# ST6GAL1 – Beta-galactoside alpha-2,6-sialyltransferase 1 in Homo sapiens

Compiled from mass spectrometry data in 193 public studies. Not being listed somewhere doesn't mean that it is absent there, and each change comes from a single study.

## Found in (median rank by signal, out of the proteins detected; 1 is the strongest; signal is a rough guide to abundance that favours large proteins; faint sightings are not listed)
blood serum	#300 of 1300 (1 study)
Huh7 cells (Homo sapiens with SARS coronavirus)	#700 of 6500 (1 study)
liver spheroids	#580 of 3700 (2 studies, 460 to 700)
bone marrow plasma cells	#690 of 4900 (2 studies, 550 to 830)
VL-17A cells	#950 of 6100 (1 study)
seminal plasma	#370 of 780 (1 study)
bile	#630 of 2000 (2 studies)
Huh7 cells (Homo sapiens with Severe acute respiratory syndrome coronavirus 2)	#1200 of 7600 (1 study)
sweat	#450 of 920 (2 studies, 440 to 460)
bronchoalveolar lavage fluid	#690 of 1900 (2 studies, 420 to 960)
semen	#590 of 1300 (2 studies, 490 to 680)
blood plasma	#480 of 840 (1 study)
tear fluid	#880 of 2400 (5 studies, 490 to 1400)
Huh7 cells (Homo sapiens with MERS coronavirus)	#1500 of 6900 (1 study)
uterine fluid	#920 of 2400 (1 study)
hepatocytes	#1100 of 3500 (7 studies, 780 to 1600)
sputum	#620 of 960 (1 study)
stem cell-derived islets	#1400 of 4700 (1 study)
liver	#1400 of 4800 (17 studies, middle half 1300 to 1700)
platelets	#1200 of 3500 (3 studies, 1200 to 2100)
Huh-7 Lunet cells	#1100 of 2700 (1 study)
liver microtissues	#790 of 1300 (1 study)
bile duct	#1500 of 4600 (1 study)
honeycomb cyst airway	#1300 of 3500 (1 study)
ovarian tumor	#2100 of 8900 (1 study)
tear fluid and conjunctival cells	#730 of 1100 (1 study)
OCI-Ly1 cells	#2000 of 7900 (1 study)
hepatocyte spheroids	#1300 of 3200 (3 studies, 1200 to 1700)
Ramos cells	#2000 of 6600 (3 studies, 1100 to 2100)
urine	#1300 of 2300 (3 studies, 970 to 1800)
C3A cells	#1700 of 3400 (1 study)
HepG2 cells	#2400 of 6400 (18 studies, middle half 1700 to 3500)
metastatic pancreatic ductal adenocarcinoma tumor	#2500 of 7000 (1 study)
MM.1S cells	#2300 of 5400 (7 studies, 1400 to 4600)
thoracic aorta	#2600 of 6800 (1 study)
CD4+ T cells	#2800 of 7700 (1 study)
Huh7 cells	#2800 of 7900 (6 studies, 1100 to 5300)
primary hepatocytes	#2400 of 5400 (2 studies, 2200 to 2600)
nasal epithelium ALI culture	#2200 of 4300 (1 study)
293T cells	#3000 of 7600 (1 study)
293T cells (Homo sapiens with Severe acute respiratory syndrome coronavirus 2)	#3000 of 7600 (1 study)
colorectal tumor	#3500 of 10000 (1 study)
HepAD38 cells	#2400 of 4400 (1 study)
nasal epithelium ALI culture (Homo sapiens with Severe acute respiratory syndrome coronavirus 2)	#2400 of 4300 (1 study)
embryoid bodies	#3700 of 9500 (1 study)
blood platelets	#2300 of 3700 (2 studies, 2000 to 2600)
naive pluripotent stem cells	#2600 of 4300 (1 study)
Hep3B2.1-7 cells	#3300 of 6600 (1 study)
SK-MEL-28 cells	#4300 of 11000 (1 study)
microglia	#3600 of 7200 (1 study)
HL-60 cells	#2600 of 3800 (1 study)
SD-1 cells	#3300 of 5700 (1 study)
HMy2.C1R cells	#3800 of 7700 (1 study)
U937 cells	#3900 of 7300 (1 study)
CD4+ CAR-T cells	#3300 of 5100 (1 study)
SK-MEL-2 cells	#4100 of 8000 (1 study)
lung tumor	#3900 of 6800 (2 studies, 3800 to 4000)
peripheral blood mononuclear cells	#3800 of 6300 (3 studies, 2900 to 4100)
induced pluripotent stem cells	#4300 of 8000 (5 studies, 3800 to 5100)
TEX cells	#4000 of 6800 (1 study)
pancreatic neuroendocrine neoplasm	#4100 of 7000 (1 study)
kidney cortex	#3900 of 6200 (1 study)
NB1 cells	#4700 of 8300 (2 studies, 2800 to 6500)
HEK293 cells	#5300 of 11000 (1 study)
esophagus	#4000 of 6000 (1 study)
SK-N-BE(2) cells	#4500 of 7600 (1 study)
colon organoids	#4300 of 6800 (1 study)
NCI-H929 cells	#4800 of 8500 (1 study)
HAP1 cells	#4600 of 7600 (3 studies, 4100 to 6300)
CD8+ CAR-T cells	#4300 of 6400 (1 study)
BT-20 cells	#4800 of 8100 (1 study)
WM239A cells	#4600 of 7200 (1 study)
K029A cells	#4400 of 6300 (1 study)
iPSC-derived cardiomyocytes	#5800 of 11000 (1 study)
kidney	#4400 of 6400 (1 study)
iPSC-derived macrophages	#5300 of 9100 (1 study)
HEK293T cells	#4900 of 7400 (1 study)
HFFF-TERT fibroblasts (Homo sapiens with Human betaherpesvirus 5)	#5000 of 7800 (1 study)
colon goblet cells	#4700 of 6800 (1 study)
endothelial colony forming cells	#5300 of 8300 (1 study)
lung	#5800 of 9800 (2 studies, 4800 to 6700)
melanoma cells	#5000 of 7400 (1 study)
HCT116 cells	#6100 of 11000 (1 study)
articular chondrocytes	#5000 of 7200 (1 study)
liver endothelial cells	#5400 of 8400 (1 study)
SEM cells	#5400 of 8100 (1 study)
RC-K8 cells	#5300 of 7800 (1 study)
HUVEC	#5700 of 8900 (2 studies, 5400 to 6000)
head and neck squamous cell carcinoma tumor	#5800 of 9200 (1 study)
trophectoderm-like cells	#5600 of 8600 (1 study)
JJN-3 cells	#5600 of 8400 (1 study)
1321N1 cells	#6500 of 11000 (1 study)
embryonic stem cells	#6100 of 9300 (2 studies, 5700 to 6500)
aortic endothelial cells	#6000 of 8600 (1 study)
MDA-MB-468 cells	#6900 of 11000 (1 study)
LS180 cells	#7500 of 11000 (1 study)

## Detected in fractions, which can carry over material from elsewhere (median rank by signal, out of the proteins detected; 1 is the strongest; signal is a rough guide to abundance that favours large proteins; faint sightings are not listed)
B cells, cell surface (Homo sapiens with Human gammaherpesvirus 4)	#33 of 410 (1 study)
myeloma plasma cells, cell surface	#120 of 2000 (1 study)
B cells, cell surface	#80 of 380 (1 study)
CD138+ myeloma plasma cells, cell surface	#100 of 510 (1 study)
colorectal cancer organoids, culture medium	#330 of 3700 (1 study)
Caco-2 cells, culture medium	#260 of 2200 (1 study)
bronchial epithelial cells, mucus	#370 of 4000 (1 study)
nasal epithelial cells, mucus	#380 of 4000 (1 study)
MIA PaCa-2 cells, culture medium	#280 of 1100 (1 study)
plasma cells, cell surface	#530 of 3500 (1 study)
blood plasma, depleted of abundant proteins	#470 of 2600 (2 studies, 320 to 620)
platelets, secretome	#550 of 1900 (1 study)
HUVEC, culture medium	#720 of 3100 (1 study)
liver, microsomes	#830 of 3800 (1 study)
EBV B lymphoblastoid cells, cell surface	#790 of 2700 (1 study)
Huh7 cells, cytoplasm	#1500 of 5700 (1 study)

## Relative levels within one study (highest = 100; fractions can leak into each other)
liver cancer cell lines 100, haematopoietic and lymphoid cancer cell lines 39, skin cancer cell lines 33, ovary cancer cell lines 22, down to pleura cancer cell lines 4
HCC70 cells 100, SK-BR-3 cells 97, HCC1954 cells 66, HCC1569 cells 51, down to MCF7 cells 17
SUM149PT cells 100, T47D cells 58, HCC1419 cells 37, BT-20 cells 24, down to MCF7 cells 11
HCC2157 cells 100, MDA-MB-468 cells 69, HCC1937 cells 45, SUM185PE cells 45, down to HCC1599 cells 34
hepatocytes 100, Kupffer cells 6, hepatic stellate cells 1
EBV B lymphoblastoid cells cell surface 100, SUP-B15 cells cell surface 8, REH cells cell surface 6, BEL-1 cells cell surface 3
COG-LL-356h cells 100, MN-60 cells 93, CCRF-SB cells 52, SEM cells 45, down to DND-41 cells 8
Huh7 cells 100, HepG2 cells 77, Hep3B cells 47, HuH-1 cells 29, down to HLF cells 2
HepG2 cells 100, RKO cells 1, GAMG cells 1, HEK293 cells 1, down to Jurkat cells 1

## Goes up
LPS (24 h) vs untreated — differentiated polarized monolayers of human ARPE-19 cells — 1.4-fold (n=3)
EBV infection (2 days) vs uninfected — primary B cells isolated from human peripheral blood and cultured — 1.8-fold (n=3)
100 U interferon-beta vs vehicle at time point 7 — primary human CD4 T cells — 1.8-fold (n=4)
1000 U interferon-beta vs vehicle at time point 7 — primary human CD4 T cells — 1.9-fold (n=4)
colon tumour vs non-tumour mucosa — extracellular vesicles isolated from the interstitium of human colon tissue — 4.4-fold (n=10)
day 7 of neuronal differentiation vs undifferentiated iPSCs — human KOLF2.1J iPSCs differentiated into neurons in culture — 2.9-fold (n=5)
day 10 of neuronal differentiation vs undifferentiated iPSCs — human KOLF2.1J iPSCs differentiated into neurons in culture — 3.1-fold (n=5)
day 21 of neuronal differentiation vs undifferentiated iPSCs — human KOLF2.1J iPSCs differentiated into neurons in culture — 4.1-fold (n=5)
day 28 of neuronal differentiation vs undifferentiated iPSCs — human KOLF2.1J iPSCs differentiated into neurons in culture — 4.4-fold (n=5)
day 17 of differentiation vs day 0 iPSCs — human Ff-I01 iPSCs differentiated into hepatocyte-like cells in 2D culture — 13-fold (n=2)
day 21 of differentiation vs day 0 iPSCs — human Ff-I01 iPSCs differentiated into hepatocyte-like cells in 2D culture — 16-fold (n=3)
pitavastatin (24 h) vs DMSO, in LacZ-expressing cells — chronically BRAF-inhibitor adapted human K029A melanoma cells — 1.7-fold (n=3)
ATP6V1E1 knockdown vs non-targeting control — lysosomes isolated by Lyso-IP from human K562 CRISPRi cells (total lysosomal extract) — 1.5-fold (n=3)
imatinib-resistant ImR vs parental K562, both drug-free — human K562 chronic myeloid leukemia cells and their imatinib-resistant derivative ImR — 1.5-fold (n=4)
triciribine (24 h) vs DMSO (24 h) — human KASUMI-10 acute lymphoblastic leukemia cells — 1.3-fold (n=4)
hepatocellular carcinoma vs intrahepatic cholangiocarcinoma on normal liver — fresh-frozen tumour tissue from patients with liver or bile duct cancers — 7.7-fold (n=6)
palbociclib (7 days) vs DMSO — serum-free culture medium of human MDA-MB-231 breast cancer cells — 1.3-fold (n=3)
CAF-induced MDSC vs immature dendritic cells — monocyte-derived myeloid cells from healthy human blood donors — 3.3-fold (n=3)
ALKAL2 (24 h) vs untreated — human NB1 neuroblastoma cells — 1.4-fold (n=2)
β-boswellic acid (50 µM, 48 h) vs untreated — human PC-3 prostate cancer cells — 2.4-fold (n=3)
DOT1L inhibitor plus EZH2 inhibitor vs DMSO — human SU-DHL-6 diffuse large B cell lymphoma cells — 1.6-fold (n=4)
acidic pH 6.4 vs pH 7.4, both in hypoxia — human SW1222 colorectal cancer cells — 1.6-fold (n=3)

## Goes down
riboflavin-deficient vs 1 µM riboflavin medium, 96 h — human A375 melanoma cells — 1.6-fold (n=5)
riboflavin-deficient vs 1 µM riboflavin medium, 144 h — human A375 melanoma cells — 1.6-fold (n=5)
50 µM morphine (24 h) vs untreated — extracellular vesicles released by primary human brain microvascular endothelial cells grown in culture — 2.1-fold (n=3)
3D culture vs 2D culture — human C3A hepatocellular carcinoma cells — 1.6-fold (n=3)
embryoid bodies vs iPSCs — embryoid bodies differentiated from human hi12 iPSCs vs human hi12 induced pluripotent stem cells — 2-fold (n=3)
embryoid body differentiation vs undifferentiated stem cells — embryoid bodies differentiated from human H9 embryonic stem cells vs human H9 embryonic stem cells — 1.4-fold (n=3)
embryoid body differentiation vs undifferentiated stem cells — embryoid bodies differentiated from human HS980 embryonic stem cells vs human HS980 embryonic stem cells — 1.7-fold (n=3)
PNPLA3-I148M vs wild-type PNPLA3 — human Hep3B hepatoma cells with endogenous PNPLA3 (HiBiT-tagged) — 1.4-fold (n=8)
PNPLA3-I148M vs wild-type PNPLA3, both treated with oleic acid for 16 h — human Hep3B hepatoma cells with endogenous PNPLA3 (HiBiT-tagged) — 1.4-fold (n=8)
MERS-CoV infection (24 h) vs mock — human Huh7 hepatoma cells — 1.4-fold (n=3)
5 uM alpha-amanitin (24 h) vs DMSO control — secretome (conditioned medium) of human Huh-7 cells — 2.2-fold (n=2)
Zika virus infection vs mock, in empty-vector control cells — human Huh7.5 hepatoma cells transduced with lentivirus — 2.1-fold (n=4)
day 1 vs day 0 of neuronal differentiation — H9 human embryonic stem cells differentiating into induced neurons by NGN2 induction — 3.1-fold (n=2)
day 2 vs day 0 of neuronal differentiation — H9 human embryonic stem cells differentiating into induced neurons by NGN2 induction — 4.6-fold (n=2)
day 4 vs day 0 of neuronal differentiation — H9 human embryonic stem cells differentiating into induced neurons by NGN2 induction — 5.6-fold (n=2)
day 6 vs day 0 of neuronal differentiation — H9 human embryonic stem cells differentiating into induced neurons by NGN2 induction — 5.5-fold (n=2); this study has 3 more such comparisons
day 4 of differentiation vs day 0 iPSCs — human Ff-I01 iPSCs differentiated into hepatocyte-like cells in 2D culture — 1.4-fold (n=2)
ALKAL2 with lorlatinib vs ALKAL2 alone, 24 h — human NB1 neuroblastoma cells — 2.2-fold (n=2)
IFN-γ (24 h) vs no IFN-γ, both with negative control siRNA — human NCI-H1944 lung adenocarcinoma cells — 1.4-fold (n=3)
IFN-γ (48 h) vs no IFN-γ, both with negative control siRNA — human NCI-H1944 lung adenocarcinoma cells — 1.7-fold (n=3)
IFN-γ (48 h) vs no IFN-γ, both with PTP4A1 siRNA — human NCI-H1944 lung adenocarcinoma cells — 1.3-fold (n=3)
8 days vs 0 min of differentiation — human pluripotent stem cells differentiating into cerebral organoids — 1.5-fold (n=4)
hypoxia vs normoxia, both at pH 7.4 — human SW1222 colorectal cancer cells — 2.5-fold (n=3)
2% DMSO vs N2B27 medium without DMSO — human naive pluripotent stem cells differentiated in 2D culture toward trophectoderm — 2-fold
TBXT-inhibiting DARPin D4 vs control DARPin E3_5, both with non-targeting sgRNA — human UM-Chor1 chordoma cells expressing Cas9 — quantified only in control (n=3)

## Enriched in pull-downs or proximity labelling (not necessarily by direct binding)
E273T envelope pull-down vs control pull-down — anti-FLAG pull-downs from human Huh7 cells expressing FLAG-tagged dengue virus envelope protein — 8.2-fold (n=3)
StcE E447D pull-down vs unenriched lysate — StcE E447D mucin pull-downs from human SK-BR-3 breast cancer cell lysate vs human SK-BR-3 breast cancer cell lysate — 330-fold (n=3)

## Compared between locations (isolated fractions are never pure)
membrane/organelle fraction vs cytosol, resting cells — Homo sapiens CD4+ T cells — 4.9-fold higher (n=3)
supermeres vs extracellular vesicle pellet, 2D culture — conditioned medium of human DiFi colorectal cancer cells — 7.2-fold higher (n=3)
supermeres vs extracellular vesicle pellet, 3D culture — conditioned medium of human DiFi colorectal cancer cells — 9.2-fold higher (n=3)
hepatic stellate cells vs hepatocytes — Homo sapiens — 130-fold lower (n=3)
Huh-7 Lunet hepatoma cells vs HEK293 cells — Homo sapiens — quantified only in Huh-7 Lunet (n=4)